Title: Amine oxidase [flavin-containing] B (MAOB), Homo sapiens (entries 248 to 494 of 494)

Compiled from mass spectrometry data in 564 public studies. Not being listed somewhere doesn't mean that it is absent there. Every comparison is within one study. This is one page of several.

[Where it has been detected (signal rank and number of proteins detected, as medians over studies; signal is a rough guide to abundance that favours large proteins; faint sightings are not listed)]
- hepatic progenitor cells — #1800 of 3400 (1 study)
- gingival crevicular fluid (Homo sapiens with microbial community) — #1600 of 2500 (1 study)
- GSC456 glioblastoma stem cells — #2700 of 7000 (1 study)
- HCCLM3 cells — #2400 of 5800 (1 study)
- pancreatic duct-like organoids — #2300 of 5200 (2 studies, 1100 to 3500)
- SNU-423 cells — #2600 of 6600 (1 study)
- pancreatic β-like cell spheroids — #1600 of 2400 (1 study)
- VM-Cub-1 cells — #1600 of 2400 (1 study)
- cardiac endothelial cells — #3000 of 8400 (1 study)
- kidney tubular epithelial cells — #3200 of 9200 (1 study)
- SW480 cells — #2800 of 6900 (7 studies, 990 to 4300)
- Panc 10.05 cells — #2500 of 5500 (1 study)
- liver endothelial cells — #3100 of 8400 (1 study)
- pelvis — #2500 of 5400 (1 study)
- cerebral organoids — #2800 of 6800 (3 studies, 2300 to 4300)
- HT-29 cells — #3100 of 8300 (4 studies, 2300 to 4300)
- vertebra — #2500 of 5700 (1 study)
- transplanted colon organoids — #2400 of 4700 (1 study)
- differentiated neural progenitor cells — #2700 of 5900 (1 study)
- blood outgrowth endothelial cells — #3200 of 8300 (1 study)
- SU.86.86 cells — #3200 of 7900 (1 study)
- bronchial epithelial cells — #2300 of 3700 (1 study)
- cardiac microtissue — #2100 of 3300 (1 study)
- vertebra bone marrow — #2700 of 5400 (1 study)
- SW480 and SW620 cells — #2300 of 3700 (1 study)
- bone marrow mesenchymal stromal cells — #2600 of 4800 (2 studies)
- pelvis bone marrow — #2800 of 5500 (1 study)
- aortic endothelial cells — #3500 of 8600 (1 study)
- UT-7 cells — #3000 of 5900 (1 study)
- HUVEC — #3700 of 8900 (2 studies, 3600 to 3900)
- DAOY cells — #3300 of 7000 (1 study)
- bone marrow plasma cells — #3100 of 5900 (1 study)
- iPSC-derived cardiomyocytes — #3700 of 8800 (2 studies, 2500 to 4900)
- iPSC-derived midbrain dopaminergic neurons — #3300 of 6800 (2 studies, 2600 to 4000)
- granulosa cells — #2700 of 4600 (3 studies, 1200 to 3200)
- COR-L24 cells — #3700 of 8500 (1 study)
- colon cancer cells — #3200 of 6100 (1 study)
- LNCaP AI cells — #3400 of 6700 (1 study)
- MFM223 and MDA-MB-231 cells — #3500 of 6900 (1 study)
- colorectal cancer organoids — #3400 of 6300 (2 studies, 3000 to 3800)
- mammary xenograft tumor (Homo sapiens with Mus musculus) — #3900 of 8100 (1 study)
- SW620 cells — #4000 of 7900 (1 study)
- HLE-B3 cells — #3100 of 4600 (1 study)
- SET-2 cells — #3500 of 5900 (1 study)
- U2OS cells — #3900 of 7200 (6 studies, 1100 to 6000)
- urothelial cells — #4000 of 7500 (1 study)
- endothelial colony forming cells — #4200 of 8300 (1 study)
- lung endothelial cells — #4300 of 8500 (1 study)
- SH-SY5Y cells — #4100 of 7500 (9 studies, middle half 2600 to 5100)
- urothelial cells (Homo sapiens with BK polyomavirus) — #4100 of 7500 (1 study)
- monocyte-derived macrophages — #3600 of 5700 (1 study)
- brain endothelial cells — #4500 of 8500 (1 study)
- PSN1 cells — #4700 of 8900 (1 study)
- cultured adipocytes — #3900 of 6000 (1 study)
- Ishikawa cells — #4100 of 6800 (1 study)
- T47D cells — #4200 of 6900 (1 study)
- A549 cells — #5000 of 9400 (2 studies, 4400 to 5600)
- kidney endothelial cells — #4800 of 8500 (1 study)
- embryonic stem cells — #5000 of 8900 (1 study)
- H441 cells — #4600 of 7600 (1 study)
- choroid plexus organoids — #4200 of 6300 (1 study)
- microglia — #4700 of 7200 (1 study)
- Merkel cell carcinoma xenograft tumor (Homo sapiens with Mus musculus) — #5700 of 11000 (1 study)
- GAMG cells — #4600 of 6600 (1 study)
- head and neck squamous cell carcinoma tumor — #5500 of 9200 (1 study)
- embryoid bodies — #5400 of 8900 (1 study)
- SW1463 cells — #5400 of 8600 (1 study)
- SK-MEL-28 cells — #7100 of 11000 (1 study)
- MDA-MB-468 cells — #7100 of 11000 (1 study)
- LS180 cells — #7300 of 11000 (1 study)

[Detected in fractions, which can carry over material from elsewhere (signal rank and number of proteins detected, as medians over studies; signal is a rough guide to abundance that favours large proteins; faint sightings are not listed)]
- substantia nigra, synaptosomes — #9 of 1100 (1 study)
- kidney tubulointerstitium, cellular fraction — #42 of 2000 (1 study)
- spinal cord, synaptoneurosomes — #70 of 5500 (1 study)
- liver, microsomes — #59 of 3800 (1 study)
- glomerulus, cellular fraction — #61 of 2300 (1 study)
- liver, low-speed pellet — #77 of 3600 (1 study)
- white matter, extracellular vesicles — #95 of 3500 (1 study)
- angular gyrus, sarkosyl-insoluble fraction — #150 of 7500 (1 study)
- hippocampus, RIPA buffer extract — #130 of 4200 (1 study)
- adipocytes, extracellular vesicles — #63 of 920 (1 study)
- cerebral cortex, synaptoneurosomes — #160 of 5400 (1 study)
- angular gyrus, Sarkosyl-soluble fraction — #140 of 4000 (1 study)
- middle frontal gyrus, membranes — #150 of 1700 (1 study)
- retinal pigment epithelium, mitochondria-enriched fraction — #290 of 4100 (1 study)
- retina, RIPA buffer extract — #300 of 4600 (1 study)
- HCT116 cells, mitochondria — #190 of 1900 (2 studies, 110 to 280)
- neuroblastoma xenograft, plasma membrane — #350 of 4300 (1 study)
- brain white matter, myelin — #380 of 4600 (1 study)
- liver, RIPA-soluble fraction — #280 of 2200 (1 study)
- lung scaffold, decellularized extracellular matrix — #140 of 480 (1 study)
- retina, lysis buffer extract — #420 of 4400 (1 study)
- skin, amyloid fibril extract — #280 of 1900 (1 study)
- skeletal muscle, mitochondria-enriched fraction — #210 of 1100 (1 study)
- brain, extracellular matrix — #250 of 1200 (1 study)
- blood plasma, extracellular vesicles — #370 of 2500 (3 studies, 210 to 710)
- frontal cortex, extracellular matrix — #230 of 900 (1 study)
- prefrontal cortex, large extracellular vesicles — #260 of 1100 (1 study)
- aortic valve, extracellular vesicles — #250 of 900 (1 study)
- carotid atherosclerotic plaque, extracellular vesicles — #280 of 1100 (1 study)
- substantia nigra, neuromelanin granules — #380 of 1800 (1 study)
- HCT116 cells, nucleus — #620 of 4700 (1 study)
- aorta, anion exchange late peak — #380 of 1700 (1 study)
- lung, insoluble fraction — #350 of 1400 (1 study)
- cerebral cortex, microvessels — #760 of 6100 (1 study)
- hippocampus, lysis buffer extract — #660 of 4300 (1 study)
- aorta, whole extract — #360 of 1200 (1 study)
- kidney tubulointerstitium, extracellular matrix-enriched fraction — #450 of 1500 (1 study)
- breast adipose tissue, extracellular vesicles — #550 of 2300 (1 study)
- NLF cells, plasma membrane — #800 of 4300 (1 study)
- HCT116 cells, membranes — #790 of 3100 (2 studies, 460 to 1100)
- Huh7 cells, cytoplasm — #1300 of 5700 (1 study)

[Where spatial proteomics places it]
- mitochondrion — NCI-H1975 cells, NCI-H2009 cells, MRC-5 cells, fibroblasts, U2OS cells, liver

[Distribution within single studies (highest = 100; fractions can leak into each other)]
- biliary tract cancer cell lines 100, stomach cancer cell lines 60, kidney cancer cell lines 42, liver cancer cell lines 25, down to thyroid cancer cells 4
- MCF7 cells 100, HCC1569 cells 99, HCC1937 cells 42, BT-549 cells 41, down to HCC1954 cells 30
- MCF7 cells 100, HCC1419 cells 22, CAL-51 cells 18, T47D cells 14, down to BT-20 cells 11
- MDA-MB-231 cells 100, HCC1937 cells 46, SUM185PE cells 36, BT-549 cells 34, down to HCC2157 cells 26
- hepatocytes 100, Kupffer cells 8, hepatic stellate cells 1, liver sinusoidal endothelial cells 1
- TT cells 100, KYSE-270 cells 92, SU.86.86 cells 32, COR-L24 cells 27
- SK-N-AS cells 100, HEK293T cells 4
- adipocytes 100, white adipose tissue 63, stromal vascular fraction 38
- HCT116 cells 100, U2OS cells 25, HEK293T cells 6, RPE1 cells 6
- Huh7 cells 100, HuH-1 cells 74, Hep3B cells 60, HepG2 cells 51, down to HuH-6 cells 1
- AsPC-1 cells 100, HPAC cells 57, Panc 10.05 cells 36, PANC-1 cells 1, down to SW1990 cells 1
- Huh7 cells 100, HuH-1 cells 74, Hep3B cells 60, HepG2 cells 50, down to PH5CH-LTm cells 1
- gastric tumor stroma 100, gastric tumor tissue 90, gastric tumor tissue immune cells 40
- terminal ileum 100, proximal colon 15, distal colon 14

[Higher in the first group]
- angular gyrus of human brain, sarkosyl-insoluble fraction; Alzheimer's disease vs age-matched controls: 2.2× (n=44)
- human ASC/TERT1 adipose-derived mesenchymal stem cells carrying a control shRNA vector; osteogenic induction for 14 days vs growth medium (day 0), control shRNA cells: 1.6× (n=3)
- brain tissue from human donors; c9+FTLD-TDP vs healthy control: 2.1× (n=10)
- human colorectal cancer patient-derived organoid cells; IKKα knockout vs wild type: quantified only in IKKα knockout (n=3)
- human neocortex-derived neuroepithelial stem cell cultures; 30 days of differentiation vs undifferentiated stem cells: 45× (n=3)
- human neocortex-derived neuroepithelial stem cell cultures; 60 days of differentiation vs undifferentiated stem cells: 100× (n=3)
- human neocortex-derived neuroepithelial stem cell cultures; 90 days of differentiation vs undifferentiated stem cells: 110× (n=3)
- human neocortex-derived neuroepithelial stem cell cultures; 120 days of differentiation vs undifferentiated stem cells: 37× (n=2)
- adipocytes differentiated in culture from stromal vascular fraction cells of human subcutaneous adipose tissue; rosiglitazone vs solvent control: 7.9× (n=7)
- esophageal biopsies from humans; Barrett's esophagus vs normal esophagus: 1.9× (n=5)
- microdissected parenchymal regions of pancreas from pancreatic ductal adenocarcinoma patients; neoplastic parenchyma vs histologically healthy acinar parenchyma: 1.9× (n=9)
- synaptosomes from postmortem human frontal cortex; C9ORF72 frontotemporal dementia vs control: 1.8× (n=10)
- human GSC456 glioblastoma stem cells; YRDC knockdown vs control knockdown, both in high threonine medium: 1.7× (n=4)
- human HCC827 lung adenocarcinoma cells; gefitinib-resistant HCC827/GR vs parental HCC827: quantified only in GR resistant (n=3)
- human HEK293 wild-type cells; hypoxia (1% O2, 1 week) vs normoxia (21% O2): 1.8× (n=3)
- human HT29 colorectal cancer cells; PHD2 and GSTP1 double knockout vs control: 2.2× (n=3)
- induced hepatocytes differentiated from human iPSCs in culture vs human induced pluripotent stem cells; induced hepatocytes vs iPSCs, both control: 9.7× (n=5)
- human hiPSC-derived Ngn2-induced neurons vs human hiPSCs; Ngn2-induced neurons (18 days) vs hiPSCs: 6.3× (n=2)
- H9 human embryonic stem cells differentiating into induced neurons by NGN2 induction; day 1 vs day 0 of neuronal differentiation: 1.6× (n=2)
- H9 human embryonic stem cells differentiating into induced neurons by NGN2 induction; day 2 vs day 0 of neuronal differentiation: 1.5× (n=2)
- human iPSC-derived cardiomyocytes; day 60 vs day 5 of maturation, wild type: 210× (n=3)
- human iPSC-derived cardiomyocytes; day 60 vs day 5 of maturation, cTnC D65A mutant: quantified only in D65A day 60 flat (n=3)
- human KOLF2.1J iPSCs differentiated into neurons in culture; day 21 of neuronal differentiation vs undifferentiated iPSCs: 1.7× (n=5)
- human KOLF2.1J iPSCs differentiated into neurons in culture; day 28 of neuronal differentiation vs undifferentiated iPSCs: 3.1× (n=5)
- human Ff-I01 iPSCs differentiated into hepatocyte-like cells in 2D culture; day 11 of differentiation vs day 0 iPSCs: 3.6× (n=3)
- human Ff-I01 iPSCs differentiated into hepatocyte-like cells in 2D culture; day 13 of differentiation vs day 0 iPSCs: 14× (n=3)
- human Ff-I01 iPSCs differentiated into hepatocyte-like cells in 2D culture; day 17 of differentiation vs day 0 iPSCs: 38× (n=2)
- human Ff-I01 iPSCs differentiated into hepatocyte-like cells in 2D culture; day 21 of differentiation vs day 0 iPSCs: 33× (n=3)
- human jejunal enteroids derived from adult stem cells; apical-out suspension culture vs Matrigel culture, both in differentiation medium for 6 days: 2.4× (n=4)
- human MDA-MB-231 breast cancer cells; palbociclib (7 days) vs DMSO, in serum-containing medium: 1.6× (n=2)
- human MDA-MB-231 breast cancer cells; palbociclib (7 days) vs DMSO, serum-free medium for the last 24 h: 1.6× (n=3)
- Mel-167 circulating melanoma tumor cell line with doxycycline-inducible CTTN shRNA; doxycycline-induced CTTN knockdown vs uninduced: 1.5× (n=3)
- formalin-fixed paraffin-embedded pancreas tissue from people; pancreatoblastoma vs normal: 4× (n=9)
- pancreatic cells differentiated in vitro from human embryonic stem cell line HUES8; day 59 duct-like organoids vs day 13 pancreatic progenitors: 7× (n=3)
- human ReNcell neural stem cells differentiated into neurons; day 3 vs day 0 of neuronal induction, 2D culture: 3.4× (n=2)
- human ReNcell neural stem cells differentiated into neurons; day 8 vs day 0 of neuronal induction, 2D culture: 7.8× (n=2)
- human ReNcell neural stem cells differentiated into neurons; day 18 vs day 0 of neuronal induction, 2D culture: 15× (n=2)
- human ReNcell neural stem cells differentiated into neurons; day 3 vs day 0 of neuronal induction, 3D culture: 3× (n=2); this study has 2 more such comparisons
- human SH-SY5Y neuroblastoma cells; retinoic acid (7 days) vs vehicle: 1.9× (n=3)
- human SH-SY5Y neuroblastoma cells; FT671 vs DMSO, undifferentiated: 4.6× (n=3)
- human SH-SY5Y neuroblastoma cells; retinoic acid in 10% FBS for 6 days vs undifferentiated: 2.6× (n=3)
- human SH-SY5Y neuroblastoma cells; retinoic acid then retinoic acid plus TPA in 10% FBS for 6 days vs undifferentiated: 3.2× (n=3)
- human SH-SY5Y neuroblastoma cells; retinoic acid in 3% FBS for 6 days vs undifferentiated: 2.4× (n=3)
- human SH-SY5Y neuroblastoma cells; retinoic acid then retinoic acid plus TPA in 3% FBS for 6 days vs undifferentiated: 4.4× (n=3)
- human SH-SY5Y neuroblastoma cells; differentiation for 10 days vs undifferentiated, wild type: 13× (n=3)
- full-thickness skin biopsies from leg wounds of healthy older adults; 2 days after wounding vs 1 day after wounding: 1.3× (n=14)
- laser-microdissected grey matter of temporal cortex from human post-mortem brain; semantic dementia vs non-demented controls: 2× (n=22)
- tissue-engineered human veins; reconditioning with whole blood vs decellularized: 1.9× (n=15)
- laser-microdissected formalin-fixed post-mortem human brain tissue; MS chronic inactive lesion vs control white matter: 4.2× (n=3)

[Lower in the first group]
- adrenal gland tissue from children; adrenocortical tumour vs normal adrenal tissue: 3.2× (n=32)
- extracellular vesicles isolated from human amniotic fluid; term vs second trimester gestation: 3.2× (n=6)
- surgically resected breast tissue from patients with triple-negative breast cancer; triple-negative breast tumor vs matched adjacent non-tumor tissue: 2.5× (n=9)
- human C3A hepatocellular carcinoma cells; 3D culture vs 2D culture: 1.7× (n=3)
- human Calu-3 lung adenocarcinoma cells; alpha variant SARS-CoV-2 (7 days) vs not infected: 1.3× (n=3)
- engineered cardiac microtissues from human embryonic stem cell-derived cardiomyocytes and fibroblasts; hESC-macrophage engraftment vs no macrophages, day 3: 1.8× (n=7)
- brain microvessels isolated from post-mortem human cortex; development group (neonates and infants) vs children and adults: 2.1× (n=10)
- extracellular vesicles isolated from the interstitium of human colon tissue; colon tumour vs non-tumour mucosa: 2× (n=10)
- formalin-fixed paraffin-embedded tissue from colorectal cancer patients; primary colorectal cancer tumour vs normal colon tissue: 2.9× (n=16)
- colon tissue of patients with metastatic colorectal cancer; primary colorectal carcinoma vs normal adjacent mucosa: 5.1× (n=4)
- colon tissue from colorectal cancer patients; colorectal cancer tumor vs adjacent normal tissue: 3.7× (n=45)
- differentiated epithelial cells of human colon organoids grown in vitro vs stem cells of human colon organoids grown in vitro; differentiated cells vs stem cells: 4.9× (n=3)
- goblet cells of human colon organoids grown in vitro vs stem cells of human colon organoids grown in vitro; goblet cells vs stem cells: 2.1× (n=3)
- colorectal adenocarcinoma tissue of colorectal cancer patients vs colonic mucosa of colorectal cancer patients; colorectal adenocarcinoma vs matched benign colonic mucosa: 5× (n=15)
- laser-microdissected epithelial cells from human fallopian tube lesions and high-grade serous carcinoma; invasive carcinoma vs FOXJ1-negative epithelium: 3.9× (n=6)
- human HCT116 colorectal cancer cells; BRG1 knockout after 8 months vs early time point: 1.9× (n=2)
- hepatic progenitor cells (day 9 of differentiation) derived from human embryonic stem cells; HNF4A DNA-binding domain deletion vs wild type, at day 9: quantified only in Day 9 WT (n=4)
- immature hepatocytes (day 16 of differentiation) derived from human embryonic stem cells; HNF4A DNA-binding domain deletion vs wild type, at day 16: quantified only in Day 16 WT (n=4)
- human HT-29 colorectal adenocarcinoma cells; 25 µM mitragynine (24 h) vs DMSO vehicle: 2× (n=5)
- human HT-29 colorectal adenocarcinoma cells; 50 µM mitragynine (24 h) vs DMSO vehicle: 1.7× (n=5)
- ileal biopsies from patients with Crohn's disease; ulcer edge vs paired non-involved tissue: 1.9× (n=8)
- H9 human embryonic stem cells differentiating into induced neurons by NGN2 induction; day 12 vs day 0 of neuronal differentiation: 1.3× (n=2)
- infrarenal abdominal aorta tissue from human adults; aneurysm tissue without thrombus vs control aorta: 2× (n=5)
- intestinal biopsies (ileum or colon) from newly diagnosed, treatment-naive patients and healthy controls; Crohn's disease vs healthy control: 2× (n=67)
- formalin-fixed paraffin-embedded kidney explant tissue from humans; diabetic kidney disease vs non-diseased kidney: 1.5× (n=5)
- kidney organoids differentiated from human induced pluripotent stem cells; day 34 vs day 22 of differentiation: 3.4× (n=3)
- liver tissue from patients with hepatocellular carcinoma; hepatocellular carcinoma tumor vs adjacent non-tumor tissue: 2.3× (n=124)
- formalin-fixed paraffin-embedded liver tissue from patients with hepatocellular carcinoma; lymphocyte-rich hepatocellular carcinoma vs adjacent normal tissue: 2.1× (n=13)
- RIPA-soluble protein fraction of human liver tissue; severe alcohol-related hepatitis vs healthy liver: 1.9× (n=11)
- lung tissue of non-small cell lung cancer patients; lung tumor vs normal tumor-adjacent tissue: 2.7× (n=25)
- early-stage non-small cell lung cancer tumours; large cell carcinoma vs adenocarcinoma: 1.5× (n=22)
- early-stage non-small cell lung cancer tumours; large cell neuroendocrine carcinoma vs adenocarcinoma: 1.4× (n=10)
- FACS-sorted green-labelled human M1B26 cells (transformed MCF10A derivative) vs FACS-sorted red-labelled human MCF10A breast epithelial cells; transformed M1B26 cells vs MCF10A cells: 1.5× (n=5)
- human MCF7 breast cancer cells; long-term estrogen-deprived (LTED) vs parental, both serum-starved and unstimulated: quantified only in parental 0 min (n=3)
- human MCF7 breast cancer cells; tamoxifen-resistant (TAMR) vs parental, both serum-starved and unstimulated: quantified only in parental 0 min (n=3)
- human MCF7 breast cancer cells; tamoxifen-resistant (TAMR) cells with 4-hydroxytamoxifen vs parental cells in normal medium: quantified only in parental (n=3)
- human MCF7 breast cancer cells; long-term estrogen deprivation vs parental regular medium: 20× (n=3)
- patient-derived organoids from metastatic prostate cancer (line B110L); olaparib plus abiraterone (24 h) vs untreated: 1.7× (n=2)
- human induced pluripotent stem cell-derived retinal pigment epithelium monolayers; 12 h after enzymatic dissociation vs undissociated monolayer: 1.3× (n=3)
- human induced pluripotent stem cell-derived retinal pigment epithelium monolayers; 48 h after enzymatic dissociation vs undissociated monolayer: 1.8× (n=3)
- FFPE salivary gland tissue from patients; salivary duct carcinoma vs non-tumoral tissue: 13× (n=3)
- in vitro differentiated human SGBS adipocytes; rosiglitazone vs DMSO (8 days): 1.6× (n=3)
- in vitro differentiated human SGBS adipocytes; 10 µM TBBPA vs DMSO (8 days): 1.5× (n=4)
- in vitro differentiated human SGBS adipocytes; 10 µM TBBPS vs DMSO (8 days): 1.7× (n=4)
- in vitro differentiated human SGBS adipocytes; 10 µM TCBPA vs DMSO (8 days): 1.8× (n=4)
- human SH-SY5Y neuroblastoma cells; heterozygous USP7 knockout vs wild type, undifferentiated: 4.3× (n=3)
- human SW620 colorectal adenocarcinoma cells vs human SW480 colorectal adenocarcinoma cells; SW620 vs SW480 cells: 2.2× (n=3)

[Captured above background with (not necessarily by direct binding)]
- neutravidin pull-downs of clicked probe-labeled proteins from human epithelial cancer cells; x-alk-IAA probe with UV vs DMSO vehicle: 2.2× (n=4)
- neutravidin pull-downs of clicked probe-labeled proteins from human epithelial cancer cells; x-alk-IAA probe with UV vs without UV: quantified only in x-alk-IAA UV (n=4)
- anti-GFP pull-downs from human HEK293T cells expressing Vn-IRGQ and Vc-GABARAPL2 vs anti-GFP pull-downs from human HEK293T cells expressing VnVc-ORF control; Vn-IRGQ-Vc-GABARAPL2 pull-down vs VnVc control pull-down, untreated: 110× (n=3, technical repeats)
- anti-GFP pull-downs from human HEK293T cells expressing Vn-IRGQ and Vc-GABARAPL2 vs anti-GFP pull-downs from human HEK293T cells expressing VnVc-ORF control; Vn-IRGQ-Vc-GABARAPL2 pull-down vs VnVc control pull-down, both under EBSS starvation with bafilomycin A1 for the bait only: 88× (n=3, technical repeats)

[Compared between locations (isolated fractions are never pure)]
- Homo sapiens extracellular vesicles; adipocyte-fraction EVs vs stromal vascular fraction EVs: 50× higher (n=11)
- Homo sapiens; primary adipocytes vs stromal vascular fraction: 2.6× higher (n=7)
- extracellular vesicles isolated by density gradient from postmortem brain tissue of individuals with Alzheimer's disease; density fraction 4 (endo-lysosomal-enriched EVs) vs fraction 1 (plasma membrane-enriched EVs): 1.8× higher (n=8)
- extracellular vesicles isolated by density gradient from postmortem brain tissue of individuals with Alzheimer's disease; density fraction 7 (mitochondria-enriched EVs) vs fraction 4 (endo-lysosomal-enriched EVs): 4.5× higher (n=8)
- extracellular vesicles isolated by density gradient from postmortem brain tissue of individuals with Alzheimer's disease; density fraction 8 vs fraction 1: 13× higher (n=5)
- cortical brain tissue of healthy adult humans; isolated cerebral vessels vs bulk cortical tissue: 3.1× lower (n=4)
- Homo sapiens; cultured fibroblasts vs cultured keratinocytes: quantified only in keratinocytes (n=5)
- laser-capture microdissected formalin-fixed lung tissue from humans; epithelium overlying fibroblastic foci vs IPF alveoli: 3.2× lower (n=11)
- laser-microdissected epithelial cells from human fallopian tube lesions and high-grade serous carcinoma; FOXJ1-positive vs FOXJ1-negative epithelium: 2.1× higher (n=25)
- laser-capture microdissected formalin-fixed lung tissue from humans; fibroblastic foci vs IPF alveoli: 2.3× higher (n=12)
- Homo sapiens; hepatic stellate cells vs hepatocytes: 310× lower (n=3)
- Homo sapiens; HepG2 cells vs PH5CH hepatocytes: 130× higher (n=3)
- Homo sapiens; Huh-7 Lunet hepatoma cells vs HEK293 cells: quantified only in Huh-7 Lunet (n=4)
- Homo sapiens; liver sinusoidal endothelial cells vs hepatocytes: 5500× lower (n=3)
- Homo sapiens; ductal organoids vs exocrine tissue: 4.2× higher (n=2)
- Homo sapiens; islets vs exocrine tissue, non-pregnant: 1.7× higher (n=6)
- Homo sapiens skeletal muscle; type II vs type I fibers, before training: 1.6× lower (n=12)
- Homo sapiens; subacromial bursa vs supraspinatus tendon: 2.5× higher (n=7)
- Homo sapiens; fibroblast-like synoviocytes vs mesenchymal stromal cells: 2.1× higher (n=5)
- Homo sapiens; type 2 vs type 1 fibres, before training: 1.6× lower (n=4)
- Homo sapiens; whole adipose tissue vs stromal vascular fraction: 1.7× higher (n=7)